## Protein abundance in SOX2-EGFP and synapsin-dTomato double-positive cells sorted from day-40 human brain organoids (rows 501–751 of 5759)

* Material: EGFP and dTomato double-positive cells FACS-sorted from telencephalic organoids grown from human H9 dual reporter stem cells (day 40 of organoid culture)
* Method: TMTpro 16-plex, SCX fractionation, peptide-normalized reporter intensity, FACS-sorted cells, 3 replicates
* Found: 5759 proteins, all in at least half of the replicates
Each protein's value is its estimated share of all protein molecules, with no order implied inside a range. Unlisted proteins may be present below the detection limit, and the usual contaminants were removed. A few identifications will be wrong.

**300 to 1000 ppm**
* ABRACL Costars family protein ABRACL
* ACYP1 Acylphosphatase-1
* ADD1 Alpha-adducin
* AK2 Adenylate kinase 2, mitochondrial
* AK3 GTP:AMP phosphotransferase AK3, mitochondrial
* ALDH2 Aldehyde dehydrogenase, mitochondrial
* ALDH7A1 Alpha-aminoadipic semialdehyde dehydrogenase
* ALDH9A1 4-trimethylaminobutyraldehyde dehydrogenase
* APMAP Adipocyte plasma membrane-associated protein
* ARCN1 Coatomer subunit delta
* ARGLU1 Arginine and glutamate-rich protein 1
* ARL3 ADP-ribosylation factor-like protein 3
* ARPC1A Actin-related protein 2/3 complex subunit 1A
* ARPC3 Actin-related protein 2/3 complex subunit 3
* ATAT1 Alpha-tubulin N-acetyltransferase 1
* ATP2A2 Sarcoplasmic/endoplasmic reticulum calcium ATPase 2
* ATP5MF ATP synthase F(0) complex subunit f, mitochondrial
* ATP5MJ ATP synthase F(0) complex subunit j, mitochondrial
* ATP5PD ATP synthase peripheral stalk subunit d, mitochondrial
* ATP6V1E1 V-type proton ATPase subunit E 1
* BACC1 BPTF-associated chromatin complex component 1
* BAX Apoptosis regulator BAX
* BLMH Bleomycin hydrolase
* BOLA2 BolA-like protein 2
* BZW1 eIF5-mimic protein 2
* CAPNS1 Calpain small subunit 1
* CAPZA1 F-actin-capping protein subunit alpha-1
* CAPZA2 F-actin-capping protein subunit alpha-2
* CARHSP1 Calcium-regulated heat-stable protein 1
* CCAR2 Cell cycle and apoptosis regulator protein 2
* CCDC124 Coiled-coil domain-containing protein 124
* CDC37 Hsp90 co-chaperone Cdc37
* CDV3 Protein CDV3 homolog
* CELF2 CUGBP Elav-like family member 2
* CFDP1 Craniofacial development protein 1
* CFL2 Cofilin-2
* CHMP1A Charged multivesicular body protein 1a
* CHTOP Chromatin target of PRMT1 protein
* CKAP4 Cytoskeleton-associated protein 4
* CLTB Clathrin light chain B
* CMAS N-acylneuraminate cytidylyltransferase
* CMPK1 UMP-CMP kinase
* CNDP2 Cytosolic non-specific dipeptidase
* CNN2 Calponin-2
* CNN3 Calponin-3
* COTL1 Coactosin-like protein
* COX5B Cytochrome c oxidase subunit 5B, mitochondrial
* COX7A2L Cytochrome c oxidase subunit 7A2-like, mitochondrial
* CPSF6 Cleavage and polyadenylation specificity factor subunit 6
* CRKL Crk-like protein
* CSNK2A2 Casein kinase II subunit alpha'
* CTNNBIP1 Beta-catenin-interacting protein 1
* CTNNBL1 Beta-catenin-like protein 1
* DARS1 Aspartate--tRNA ligase, cytoplasmic
* DBNL Drebrin-like protein
* DCLK1 Serine/threonine-protein kinase DCLK1
* DCTN1 Dynactin subunit 1
* DCUN1D1 DCN1-like protein 1
* DDX39B Spliceosome RNA helicase DDX39B
* DDX3X ATP-dependent RNA helicase DDX3X
* DLD Dihydrolipoyl dehydrogenase, mitochondrial
* DNAJA1 DnaJ homolog subfamily A member 1
* DNAJC9 DnaJ homolog subfamily C member 9
* DTD1 D-aminoacyl-tRNA deacylase 1
* DTYMK Thymidylate kinase
* DYNC1LI2 Cytoplasmic dynein 1 light intermediate chain 2
* DYNLL2 Dynein light chain 2, cytoplasmic
* ECHS1 Enoyl-CoA hydratase, mitochondrial
* EEF1A2 Elongation factor 1-alpha 2
* EEF1B2 Elongation factor 1-beta
* EFTUD2 116 kDa U5 small nuclear ribonucleoprotein component
* EIF2S1 Eukaryotic translation initiation factor 2 subunit 1
* EIF2S2 Eukaryotic translation initiation factor 2 subunit 2
* EIF3C Eukaryotic translation initiation factor 3 subunit C
* EIF4A3 Eukaryotic initiation factor 4A-III
* EIF4G2 Eukaryotic translation initiation factor 4 gamma 2
* EIF4H Eukaryotic translation initiation factor 4H
* ELAVL3 ELAV-like protein 3
* ENAH Protein enabled homolog
* ENY2 Transcription and mRNA export factor ENY2
* ERP44 Endoplasmic reticulum resident protein 44
* FAM107B Protein FAM107B
* FARSB Phenylalanine--tRNA ligase beta subunit
* FASN Fatty acid synthase
* FDPS Farnesyl pyrophosphate synthase
* FEN1 Flap endonuclease 1
* FHL1 Four and a half LIM domains protein 1
* FTH1 Ferritin heavy chain
* G3BP2 Ras GTPase-activating protein-binding protein 2
* GDAP1 Ganglioside-induced differentiation-associated protein 1
* GLRX Glutaredoxin-1
* GMPS GMP synthase [glutamine-hydrolyzing]
* GPS1 COP9 signalosome complex subunit 1
* GPX4 Phospholipid hydroperoxide glutathione peroxidase GPX4
* GSTO1 Glutathione S-transferase omega-1
* GTF2F2 General transcription factor IIF subunit 2
* GTF2I General transcription factor II-I
* H2AX Histone H2AX
* HADH Hydroxyacyl-coenzyme A dehydrogenase, mitochondrial
* HAGH Hydroxyacylglutathione hydrolase, mitochondrial
* HIKESHI Protein Hikeshi
* HINT1 Adenosine 5'-monophosphoramidase HINT1
* HMOX2 Heme oxygenase 2
* HNRNPUL1 Heterogeneous nuclear ribonucleoprotein U-like protein 1
* HSD17B10 3-hydroxyacyl-CoA dehydrogenase type-2
* HYOU1 Hypoxia up-regulated protein 1
* IDI1 Isopentenyl-diphosphate Delta-isomerase 1
* IGF2BP2 Insulin-like growth factor 2 mRNA-binding protein 2
* IGF2BP3 Insulin-like growth factor 2 mRNA-binding protein 3
* IMMT MICOS complex subunit MIC60
* IMPDH2 Inosine-5'-monophosphate dehydrogenase 2
* INIP SOSS complex subunit C
* IRGQ Immunity-related GTPase family Q protein
* JPT2 Jupiter microtubule associated homolog 2
* KARS1 Lysine--tRNA ligase
* KDM1A Lysine-specific histone demethylase 1A
* LRRC47 Leucine-rich repeat-containing protein 47
* LRRC59 Leucine-rich repeat-containing protein 59
* LSM4 U6 snRNA-associated Sm-like protein LSm4
* LUC7L3 Luc7-like protein 3
* LZIC Protein LZIC
* MAP4 Microtubule-associated protein 4
* MAPT Microtubule-associated protein tau
* MCTS1 Malignant T-cell-amplified sequence 1
* MRPL12 Large ribosomal subunit protein bL12m
* MSN Moesin
* MTDH Protein LYRIC
* MTURN Maturin
* MTX2 Metaxin-2
* NAPA Alpha-soluble NSF attachment protein
* NCBP2 Nuclear cap-binding protein subunit 2
* NCOA5 Nuclear receptor coactivator 5
* NDUFA12 NADH dehydrogenase [ubiquinone] 1 alpha subcomplex subunit 12
* NDUFA2 NADH dehydrogenase [ubiquinone] 1 alpha subcomplex subunit 2
* NDUFA4 Cytochrome c oxidase subunit NDUFA4
* NDUFA8 NADH dehydrogenase [ubiquinone] 1 alpha subcomplex subunit 8
* NDUFB10 NADH dehydrogenase [ubiquinone] 1 beta subcomplex subunit 10
* NDUFB7 NADH dehydrogenase [ubiquinone] 1 beta subcomplex subunit 7
* NDUFS5 NADH dehydrogenase [ubiquinone] iron-sulfur protein 5
* NNT NAD(P) transhydrogenase, mitochondrial
* NOP56 Nucleolar protein 56
* NOP58 Nucleolar protein 58
* NPEPPS Puromycin-sensitive aminopeptidase
* NSDHL Sterol-4-alpha-carboxylate 3-dehydrogenase, decarboxylating
* NSF Vesicle-fusing ATPase
* NUDT21 Cleavage and polyadenylation specificity factor subunit 5
* NUDT5 ADP-sugar pyrophosphatase
* PABPN1 Polyadenylate-binding protein 2
* PAFAH1B2 Platelet-activating factor acetylhydrolase IB subunit alpha2
* PAK2 Serine/threonine-protein kinase PAK 2
* PDCD5 Programmed cell death protein 5
* PDCD6 Programmed cell death protein 6
* PDHA1 Pyruvate dehydrogenase E1 component subunit alpha, somatic form, mitochondrial
* PDHB Pyruvate dehydrogenase E1 component subunit beta, mitochondrial
* PFDN1 Prefoldin subunit 1
* PFDN2 Prefoldin subunit 2
* PFDN4 Prefoldin subunit 4
* PFKM ATP-dependent 6-phosphofructokinase, muscle type
* PGRMC2 Membrane-associated progesterone receptor component 2
* PHF6 PHD finger protein 6
* PIN1 Peptidyl-prolyl cis-trans isomerase NIMA-interacting 1
* PNN Pinin
* PPME1 Protein phosphatase methylesterase 1
* PPP1R8 Nuclear inhibitor of protein phosphatase 1
* PPP2R1A Serine/threonine-protein phosphatase 2A 65 kDa regulatory subunit A alpha isoform
* PQBP1 Polyglutamine-binding protein 1
* PRKAR2B cAMP-dependent protein kinase type II-beta regulatory subunit
* PRKDC DNA-dependent protein kinase catalytic subunit
* PRPF8 Pre-mRNA-processing-splicing factor 8
* PRXL2A Peroxiredoxin-like 2A
* PSAT1 Phosphoserine aminotransferase
* PSMA2 Proteasome subunit alpha type-2
* PSMB4 Proteasome subunit beta type-4
* PSMB6 Proteasome subunit beta type-6
* PSMC1 26S proteasome regulatory subunit 4
* PSMC3 26S proteasome regulatory subunit 6A
* PSMC4 26S proteasome regulatory subunit 6B
* PSMC5 26S proteasome regulatory subunit 8
* PSMD1 26S proteasome non-ATPase regulatory subunit 1
* PSMD11 26S proteasome non-ATPase regulatory subunit 11
* PSMD2 26S proteasome non-ATPase regulatory subunit 2
* PSMD9 26S proteasome non-ATPase regulatory subunit 9
* PTBP1 Polypyrimidine tract-binding protein 1
* PTBP2 Polypyrimidine tract-binding protein 2
* PUF60 Poly(U)-binding-splicing factor PUF60
* PYGB Glycogen phosphorylase, brain form
* RAB18 Ras-related protein Rab-18
* RAB2A Ras-related protein Rab-2A
* RAD23B UV excision repair protein RAD23 homolog B
* RANBP3 Ran-binding protein 3
* RARS1 Arginine--tRNA ligase, cytoplasmic
* RBM25 RNA-binding protein 25
* RBM39 RNA-binding protein 39
* RCC2 Protein RCC2
* REEP5 Receptor expression-enhancing protein 5
* RHOA Transforming protein RhoA
* RNMT mRNA cap guanine-N(7) methyltransferase
* RO60 RNA-binding protein RO60
* RPA1 Replication protein A 70 kDa DNA-binding subunit
* SAFB Scaffold attachment factor B1
* SAP18 Histone deacetylase complex subunit SAP18
* SEC13 Protein SEC13 homolog
* SERF2 Small EDRK-rich factor 2
* SF3A3 Splicing factor 3A subunit 3
* SF3B3 Splicing factor 3B subunit 3
* SHMT2 Serine hydroxymethyltransferase, mitochondrial
* SKIC8 Superkiller complex protein 8
* SLC25A1 Tricarboxylate transport protein, mitochondrial
* SLIRP SRA stem-loop-interacting RNA-binding protein, mitochondrial
* SLTM SAFB-like transcription modulator
* SMARCA5 SWI/SNF-related matrix-associated actin-dependent regulator of chromatin subfamily A member 5
* SMARCC2 SWI/SNF complex subunit SMARCC2
* SMARCE1 SWI/SNF-related matrix-associated actin-dependent regulator of chromatin subfamily E member 1
* SMC1A Structural maintenance of chromosomes protein 1A
* SMC3 Structural maintenance of chromosomes protein 3
* SNCA Alpha-synuclein
* SNRNP40 U5 small nuclear ribonucleoprotein 40 kDa protein
* SNRPB2 U2 small nuclear ribonucleoprotein B''
* SNX12 Sorting nexin-12
* SPCS3 Signal peptidase complex subunit 3
* SPTAN1 Spectrin alpha chain, non-erythrocytic 1
* SREK1 Splicing regulatory glutamine/lysine-rich protein 1
* SRRT Serrate RNA effector molecule homolog
* STRAP Serine-threonine kinase receptor-associated protein
* STXBP1 Syntaxin-binding protein 1
* SUCLG1 Succinate--CoA ligase [ADP/GDP-forming] subunit alpha, mitochondrial
* SUPT16H FACT complex subunit SPT16
* TCEA1 Transcription elongation factor A protein 1
* TCERG1 Transcription elongation regulator 1
* TFAM Transcription factor A, mitochondrial
* TFG Protein TFG
* THUMPD1 THUMP domain-containing protein 1
* TIMM13 Mitochondrial import inner membrane translocase subunit Tim13
* TIMM9 Mitochondrial import inner membrane translocase subunit Tim9
* TMX1 Thioredoxin-related transmembrane protein 1
* TOP1 DNA topoisomerase 1
* TP53BP1 TP53-binding protein 1
* TP53I11 Tumor protein p53-inducible protein 11
* TSN Translin
* TSNAX Translin-associated protein X
* UBE2L3 Ubiquitin-conjugating enzyme E2 L3
* UBLCP1 Ubiquitin-like domain-containing CTD phosphatase 1
* UBTF Nucleolar transcription factor 1
* UFC1 Ubiquitin-fold modifier-conjugating enzyme 1
* UGDH UDP-glucose 6-dehydrogenase
* USP14 Ubiquitin carboxyl-terminal hydrolase 14
* USP5 Ubiquitin carboxyl-terminal hydrolase 5
* USP7 Ubiquitin carboxyl-terminal hydrolase 7
* XPO1 Exportin-1
* ZNF512 Zinc finger protein 512
* ZRANB2 Zinc finger Ran-binding domain-containing protein 2